# Glycine max LOC100499771 – Glutaredoxin-dependent peroxiredoxin [C6SWE0]

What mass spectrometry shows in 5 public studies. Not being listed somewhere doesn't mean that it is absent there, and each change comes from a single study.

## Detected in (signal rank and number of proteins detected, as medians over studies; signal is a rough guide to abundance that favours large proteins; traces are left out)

• alternative protein food	no. 63 of 4300 (1 study)
• seed	no. 52 of 1800 (2 studies, 46 to 58)
• leaf (Glycine max with Tetranychus urticae)	no. 160 of 840 (1 study)
• root	no. 580 of 5500 (1 study)